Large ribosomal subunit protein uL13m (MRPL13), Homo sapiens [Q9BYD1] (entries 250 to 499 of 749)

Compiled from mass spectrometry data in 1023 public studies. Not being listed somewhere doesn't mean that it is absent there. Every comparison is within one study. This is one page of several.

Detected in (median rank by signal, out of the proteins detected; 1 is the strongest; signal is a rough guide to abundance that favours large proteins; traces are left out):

* glioblastoma cells — no. 2200 of 6400 (5 studies, 1500 to 4300)
* NLF cells — no. 1700 of 3600 (1 study)
* adipocytes — no. 1700 of 3700 (2 studies, 1200 to 2200)
* THP-1 cells — no. 1900 of 4600 (16 studies, middle half 1200 to 2300)
* aortic endothelial cells — no. 2200 of 6100 (2 studies, 2100 to 2300)
* acute myeloid leukemia cells — no. 1800 of 4300 (1 study)
* MOLM-13 cells — no. 2100 of 5800 (3 studies, 1100 to 2400)
* Ramos cells — no. 2100 of 5500 (4 studies, 1400 to 2600)
* IMR-90 cells — no. 2400 of 7500 (1 study)
* SK-HEP-1 cells — no. 1700 of 3600 (1 study)
* A549-ACE2 cells — no. 2100 of 5700 (3 studies, 2000 to 3200)
* cultured cancer cells — no. 2600 of 8300 (1 study)
* breast tumor — no. 1900 of 4400 (6 studies, 760 to 2900)
* MDA-MB-415 cells — no. 1800 of 4000 (1 study)
* A549-hACE2 cells — no. 2300 of 6700 (1 study)
* DKFZ-BT66 cells — no. 2200 of 5700 (1 study)
* RMG-1 cells — no. 1400 of 2500 (1 study)
* LS1034 cells — no. 2500 of 7900 (1 study)
* NCI-H2030 cells — no. 2100 of 5600 (2 studies, 2000 to 2300)
* HGEK-16 gingival keratinocytes (Homo sapiens with Aggregatibacter aphrophilus) — no. 1600 of 3300 (1 study)
* SCC-25 cells — no. 1600 of 3300 (1 study)
* U2OS cells — no. 2000 of 4800 (20 studies, middle half 1600 to 2300)
* SKOV3-IP1 cells — no. 2300 of 6300 (1 study)
* colon organoids — no. 2100 of 5400 (2 studies, 1900 to 2300)
* NCI-H1975 cells — no. 2600 of 7900 (1 study)
* RPTEC/TERT1 cells — no. 1800 of 4000 (1 study)
* 1BR3-hTERT cells — no. 2500 of 7400 (1 study)
* tumor pericytes — no. 2200 of 5600 (1 study)
* A375 cells — no. 2200 of 6000 (13 studies, middle half 1300 to 2600)
* SK-MEL-147 cells — no. 2600 of 8000 (1 study)
* CD8+ CAR-T cells — no. 2300 of 6400 (1 study)
* MDA-MB-231 cells — no. 2000 of 4900 (28 studies, middle half 1400 to 2400)
* HBLAK cells — no. 1400 of 2400 (1 study)
* skin tumor — no. 2400 of 6500 (1 study)
* Huh7 cells (Homo sapiens with SARS coronavirus) — no. 2300 of 6500 (1 study)
* A549-hACE2 cells (Homo sapiens with Severe acute respiratory syndrome coronavirus 2) — no. 2400 of 6700 (1 study)
* Expi293F cells — no. 1700 of 3400 (1 study)
* fibroblasts — no. 2200 of 5700 (4 studies, 1200 to 3000)
* Capan-2 cells — no. 2000 of 4900 (1 study)
* cultured adipocytes — no. 2300 of 6000 (1 study)
* MKN45 cells — no. 1400 of 2400 (1 study)
* PC-3 cells — no. 2300 of 6400 (9 studies, middle half 1600 to 2400)
* blood outgrowth endothelial cells — no. 2700 of 8300 (1 study)
* jejunal enteroids — no. 2400 of 6700 (1 study)
* ES-2 cells — no. 2000 of 4800 (1 study)
* astrocytes — no. 2000 of 4800 (2 studies, 1900 to 2100)
* CHP-212 cells — no. 1300 of 1900 (1 study)
* double-positive cells — no. 2200 of 5800 (1 study)
* SK-N-SH cells (Homo sapiens with Japanese encephalitis virus) — no. 1700 of 3200 (1 study)
* 1411H cells — no. 1300 of 2100 (1 study)
* cardiac endothelial cells — no. 2700 of 8400 (1 study)
* ACH-3P cells — no. 1500 of 2600 (1 study)
* THP-1 cells (Homo sapiens with Semliki Forest virus) — no. 2100 of 4900 (1 study)
* neurons — no. 2200 of 5800 (1 study)
* HCC1937 cells — no. 1900 of 4100 (1 study)
* IGROV1 cells — no. 2100 of 5200 (1 study)
* pancreas — no. 2200 of 5400 (2 studies, 1200 to 3100)
* THP-1 macrophages — no. 2100 of 4900 (7 studies, 640 to 2700)
* colon goblet cells — no. 2400 of 6800 (1 study)
* bronchial epithelial cells (Homo sapiens with Severe acute respiratory syndrome coronavirus 2) — no. 2200 of 5400 (1 study)
* Caco-2 cells (Homo sapiens with Severe acute respiratory syndrome coronavirus 2) — no. 2100 of 5100 (4 studies, 1400 to 2700)
* SK-MEL-2 cells — no. 2400 of 6600 (1 study)
* NIH:OVCAR-3 cells — no. 2100 of 4900 (1 study)
* BT-549 cells — no. 2500 of 7000 (3 studies, 2400 to 3600)
* QH cells — no. 1800 of 3500 (1 study)
* A375R cells — no. 2300 of 5600 (1 study)
* KURAMOCHI cells — no. 2100 of 5100 (1 study)
* neural progenitor cells — no. 2600 of 7300 (3 studies, 1700 to 2900)
* HAP1 cells — no. 2500 of 7000 (12 studies, middle half 2200 to 3600)
* TEX cells — no. 2500 of 6800 (1 study)
* SK-N-BE(2) cells — no. 2400 of 6600 (2 studies, 2100 to 2800)
* brain microvascular endothelial cells — no. 2100 of 4900 (5 studies, 1700 to 2400)
* peripheral blood AML blasts — no. 2200 of 5500 (1 study)
* HK-2 cells — no. 2100 of 4600 (2 studies, 1800 to 2300)
* BT-20 cells — no. 2400 of 6000 (2 studies, 1700 to 3000)
* A549 cells (Homo sapiens with Simian adenovirus Y25 with Severe acute respiratory syndrome coronavirus 2) — no. 2400 of 6400 (1 study)
* T cells — no. 2000 of 4400 (5 studies, 1100 to 3200)
* SQ20B cells — no. 1700 of 3200 (1 study)
* OCI-AML5 cells — no. 2300 of 5900 (1 study)
* NB4 cells — no. 2100 of 4900 (2 studies, 2100 to 2200)
* OCI-Ly1 cells — no. 2700 of 7900 (1 study)
* MM6 cells — no. 2300 of 5900 (1 study)
* SET-2 cells — no. 2400 of 5900 (1 study)
* HGEK-16 gingival keratinocytes (Homo sapiens with Aggregatibacter aphrophilus with Aggregatibacter actinomycetemcomitans) — no. 1800 of 3300 (1 study)
* Panc-1 cells — no. 2500 of 6600 (5 studies, 1900 to 3300)
* RS4;11 cells — no. 2300 of 5800 (1 study)
* liver metastasis — no. 2600 of 7000 (1 study)
* left ventricle — no. 2200 of 5000 (5 studies, 1700 to 3500)
* NB1 cells — no. 2800 of 8300 (2 studies, 2300 to 3300)
* H1792 cells — no. 1700 of 2900 (1 study)
* HMC3 cells — no. 2800 of 8100 (2 studies, 1900 to 3700)
* K562 cells — no. 2400 of 6200 (20 studies, middle half 2100 to 2700)
* WPMY-1 cells — no. 1700 of 3100 (1 study)
* H9 embryonic stem cells — no. 2100 of 4600 (1 study)
* heart — no. 1700 of 3100 (2 studies, 1400 to 2100)
* T47D cells — no. 2000 of 4200 (8 studies, middle half 1600 to 2200)
* A549 cells (Homo sapiens with Severe acute respiratory syndrome coronavirus 2) — no. 2000 of 4100 (4 studies, 1500 to 2500)
* oral squamous cell carcinoma — no. 2100 of 4600 (1 study)
* LN-229 cells — no. 1700 of 2900 (1 study)
* EOL-1 cells — no. 2400 of 5900 (1 study)
* CHLA-266 cells — no. 1600 of 2700 (1 study)
* cortical organoids — no. 2300 of 5400 (2 studies, 1500 to 3100)
* JSQ-3 cells — no. 1800 of 3300 (1 study)
* SEM cells — no. 2800 of 8100 (1 study)
* HMy2.C1R cells — no. 2800 of 7700 (1 study)
* HGEK-16 gingival keratinocytes (Homo sapiens with Aggregatibacter actinomycetemcomitans) — no. 1800 of 3300 (1 study)
* organotypic epidermis — no. 2600 of 6700 (1 study)
* iPSC-derived midbrain dopaminergic neurons — no. 2600 of 6800 (2 studies, 2500 to 2700)
* dermal fibroblasts — no. 2400 of 5700 (6 studies, 1300 to 3400)
* jejunal mucosa — no. 2500 of 6400 (1 study)
* HFFF-TERT fibroblasts (Homo sapiens with Human betaherpesvirus 5) — no. 2600 of 7000 (2 studies, 2100 to 3200)
* coronary artery endothelial cells — no. 2200 of 4800 (2 studies, 2100 to 2300)
* GP2d cells — no. 2500 of 6200 (1 study)
* U251 cells — no. 2300 of 5400 (3 studies, 1500 to 2400)
* bronchial epithelial cells (Homo sapiens with Severe acute respiratory syndrome-related coronavirus) — no. 2300 of 5400 (1 study)
* SK-N-BE(2) cells (Homo sapiens with Human alphaherpesvirus 3) — no. 2400 of 5600 (1 study)
* ovarian tumor — no. 2700 of 7300 (3 studies, 1600 to 3400)
* KG-1a cells — no. 2400 of 6000 (1 study)
* glioblastoma stem cells — no. 1600 of 2500 (1 study)
* HD-MB03 cells — no. 2100 of 4300 (2 studies, 1800 to 2400)
* low-grade serous ovarian carcinoma cell lines — no. 2300 of 5500 (1 study)
* HFF-1 cells — no. 2300 of 5400 (3 studies, 2100 to 4300)
* MO3.13 cells — no. 1800 of 3200 (1 study)
* bone marrow mesenchymal stem cells — no. 2400 of 5500 (2 studies, 1800 to 2900)
* left atrium — no. 2300 of 5300 (1 study)
* right ventricle myocardium — no. 1600 of 2600 (1 study)
* cardiac fibroblasts — no. 1800 of 3200 (2 studies, 1400 to 2300)
* SU-DIPGXIII cells — no. 1600 of 2600 (1 study)
* Mono-Mac-6 cells — no. 2500 of 6000 (1 study)
* stem cell-derived islets — no. 2200 of 4700 (1 study)
* MEL202 R625G-DEG cells — no. 2900 of 7900 (1 study)
* nasal mucosa — no. 2000 of 4000 (1 study)
* neural stem cells — no. 3000 of 8400 (2 studies, 2900 to 3000)
* teratoma — no. 1900 of 3400 (1 study)
* C-28/I2 cells — no. 2000 of 3800 (1 study)
* patient-derived glioblastoma cells — no. 2100 of 4100 (1 study)
* peripheral blood mononuclear cells — no. 2600 of 6300 (3 studies, 1200 to 3700)
* PL-21 cells — no. 2500 of 5700 (1 study)
* kidney — no. 1900 of 3600 (6 studies, 880 to 3100)
* HaCaT cells (Homo sapiens with Human alphaherpesvirus 1) — no. 2600 of 6600 (1 study)
* ML-2 cells — no. 2500 of 5800 (1 study)
* OVCAR-8 cells — no. 2600 of 6300 (2 studies, 1300 to 3900)
* RPMI-8226 cells — no. 2600 of 6200 (2 studies, 2000 to 3200)
* intestinal organoid monolayers (Homo sapiens with microbial community) — no. 2600 of 6300 (1 study)
* SNU-C5 cells (Homo sapiens with Escherichia coli) — no. 3100 of 9100 (1 study)
* UM-UC-3 cells — no. 2100 of 4100 (2 studies, 2000 to 2200)
* RPE1 cells — no. 2000 of 3800 (4 studies, 1300 to 2800)
* melanoma tumor — no. 1700 of 2700 (1 study)
* podocytes — no. 1600 of 2400 (1 study)
* fibroblasts (Homo sapiens with Human betaherpesvirus 5) — no. 2700 of 6900 (1 study)
* SeAx cells — no. 1900 of 3500 (1 study)
* UT-7 cells — no. 2500 of 5900 (1 study)
* myocardium — no. 1700 of 2800 (1 study)
* bronchial epithelial cells — no. 2400 of 5500 (1 study)
* osteosarcoma cells — no. 2800 of 7100 (1 study)
* iPSC-derived podocytes — no. 1900 of 3400 (1 study)
* ERα-CALUX cells — no. 2300 of 4700 (1 study)
* trophectoderm-like cells — no. 3100 of 8600 (1 study)
* CD34+ hematopoietic stem/progenitor cells — no. 2800 of 7000 (1 study)
* giant cell tumor of bone cells — no. 2800 of 7000 (1 study)
* mesenchymal stem cells — no. 2300 of 4800 (4 studies, 1000 to 3900)
* SNU-423 cells — no. 2700 of 6600 (1 study)
* iPSC-derived macrophages — no. 2800 of 7200 (2 studies, 2500 to 3100)
* neutrophils — no. 1700 of 2500 (1 study)
* CuFi-5 cells — no. 2000 of 3700 (1 study)
* pancreatic duct-like organoids — no. 2400 of 5200 (2 studies, 2200 to 2600)
* iPSC-derived neuronal cells — no. 2900 of 7600 (1 study)
* endometrium — no. 2100 of 4000 (1 study)
* UMRC-2 cells — no. 1600 of 2400 (1 study)
* colorectal tumor — no. 2400 of 5100 (4 studies, 1900 to 3000)
* melanoma — no. 2900 of 7300 (3 studies, 2600 to 5000)
* SNU-C5 cells — no. 3000 of 8000 (1 study)
* A-498 cells — no. 2500 of 5300 (2 studies, 2200 to 2700)
* hTERT RPE-1 cells — no. 2800 of 7100 (3 studies, 2300 to 4200)
* enteroids — no. 2700 of 6300 (1 study)
* myospheres — no. 1700 of 2500 (1 study)
* transplanted colon organoids — no. 2300 of 4700 (1 study)
* SK-MEL-239 cells — no. 2300 of 4700 (1 study)
* ECRF24 cells — no. 1900 of 3300 (1 study)
* peripheral blood leukemia cells — no. 2500 of 5600 (3 studies, 2200 to 2600)
* pancreatic tumor epithelium — no. 1900 of 3200 (1 study)
* MUTZ-3 cells — no. 2200 of 4200 (1 study)
* HEL92.1.7 cells — no. 2600 of 5800 (1 study)
* intestine — no. 1700 of 2600 (1 study)
* HepaRG cells — no. 1700 of 2400 (1 study)
* HUVEC — no. 2800 of 6500 (5 studies, 1900 to 4000)
* H4 neuroglioma cells — no. 2000 of 3500 (1 study)
* Hs 578T cells — no. 2600 of 5600 (2 studies, 2500 to 2600)
* lung — no. 3200 of 8800 (3 studies, 2200 to 5400)
* OCI-AML3 cells — no. 2300 of 4300 (3 studies, 2300 to 2500)
* SK-OV-3 cells — no. 2300 of 4400 (4 studies, 1500 to 3400)
* ACHN cells — no. 2000 of 3400 (1 study)
* Burkitt lymphoma tumor — no. 2400 of 4900 (1 study)
* interventricular septum — no. 2600 of 5400 (1 study)
* monocyte-derived macrophages — no. 2700 of 5700 (6 studies, 1500 to 3100)
* cerebral organoids — no. 2700 of 6100 (7 studies, 1300 to 4200)
* brown adipocytes — no. 1900 of 3100 (1 study)
* luminal progenitor cells — no. 2700 of 5800 (1 study)
* urothelial cells — no. 3100 of 7500 (1 study)
* MRC-5 cells (Homo sapiens with Simian adenovirus Y25 with Severe acute respiratory syndrome coronavirus 2) — no. 2700 of 5900 (1 study)
* AC16 cells (Homo sapiens with Severe acute respiratory syndrome coronavirus 2) — no. 2300 of 4400 (1 study)
* CD34+ bone marrow cells — no. 2300 of 4100 (1 study)
* HFFF-TERT fibroblasts (Homo sapiens with Vaccinia virus) — no. 3000 of 6900 (2 studies, 2100 to 3800)
* vertebra bone marrow — no. 2600 of 5400 (1 study)
* bronchoalveolar lavage fluid — no. 2400 of 4600 (1 study)
* HEK293A cells — no. 2400 of 4400 (1 study)
* LP-1 cells — no. 3200 of 8100 (1 study)
* SCC61 cells — no. 2100 of 3300 (1 study)
* olfactory neuroepithelial cells — no. 1900 of 2900 (1 study)
* HFF-1 cells (Homo sapiens with Human betaherpesvirus 5) — no. 2600 of 5100 (1 study)
* brainstem organoids — no. 2000 of 3000 (1 study)
* OCI-AML2 cells — no. 2600 of 5200 (2 studies, 2400 to 2800)
* medulloblastoma — no. 3200 of 7700 (2 studies, 3100 to 3200)
* medulloblastoma tumor — no. 3300 of 8300 (1 study)
* urothelial cells (Homo sapiens with BK polyomavirus) — no. 3100 of 7500 (1 study)
* HFFF-TERT fibroblasts — no. 3000 of 6900 (2 studies, 2100 to 3900)
* OKF6/TERT1 cells — no. 2300 of 4100 (1 study)
* ileum — no. 2200 of 3500 (1 study)
* iPS cells — no. 3100 of 7100 (2 studies, 2700 to 3400)
* neuroblastoma cells — no. 2200 of 3800 (1 study)
* cervical squamous cell carcinoma cells — no. 2900 of 6300 (1 study)
* U937 cells — no. 2700 of 5400 (6 studies, 940 to 3400)
* BeWo b30 cells — no. 2300 of 4000 (1 study)
* hepatocytes — no. 2600 of 5100 (3 studies, 2500 to 2900)
* hepatic stellate cells — no. 2900 of 6400 (1 study)
* esophagus — no. 2800 of 5900 (2 studies, 2700 to 2900)
* MRC-5 cells — no. 2800 of 5900 (1 study)
* AC16 cells — no. 2900 of 6500 (2 studies, 2800 to 3100)
* LPS141 cells — no. 3000 of 6600 (1 study)
* exocrine pancreas — no. 2800 of 5800 (2 studies, 2700 to 3000)
* GSC456 glioblastoma stem cells — no. 3100 of 7000 (1 study)
* thyroid gland — no. 2400 of 4100 (2 studies, 2300 to 2400)
* kidney tubulointerstitium — no. 3100 of 6800 (1 study)
* A431/CCKBR cells — no. 2200 of 3500 (1 study)
* UPMD2 cells — no. 2100 of 3200 (1 study)
* soleus muscle — no. 2200 of 3600 (1 study)
* brain — no. 2700 of 5100 (3 studies, 2100 to 2800)
* lung tumor — no. 3000 of 6600 (3 studies, 2300 to 4900)
* adipose-derived stem cells — no. 2100 of 3100 (1 study)
* KARPAS-45 cells — no. 2200 of 3400 (1 study)
* monocytes — no. 2300 of 3900 (1 study)
* Huh7 xenograft tumor (Homo sapiens with Mus musculus) — no. 2500 of 4400 (1 study)
* AsPC-1 cells — no. 2800 of 5300 (2 studies, 2000 to 3500)
* pancreatic tumor — no. 3400 of 8200 (2 studies, 2900 to 3900)
* NCI-H1568 cells — no. 3200 of 7200 (1 study)
* RC-K8 cells — no. 3300 of 7800 (1 study)
* SUP-T1 cells — no. 2100 of 3100 (1 study)
* Kasumi-1 cells — no. 2700 of 5200 (2 studies, 2500 to 2900)
* EGI-1 cells — no. 2900 of 5800 (1 study)
* liver sinusoidal endothelial cells — no. 3100 of 6800 (1 study)